# NCU05363 26S protease regulatory subunit 8, Neurospora crassa [Q1K8L2]

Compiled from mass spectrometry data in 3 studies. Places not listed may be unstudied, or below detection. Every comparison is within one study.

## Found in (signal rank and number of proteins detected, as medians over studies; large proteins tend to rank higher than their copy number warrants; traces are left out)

- conidia; #270 of 3600 (1 study)
- mycelium; #350 of 3600 (1 study)
- cultured cells; #520 of 3200 (2 studies, 500 to 530)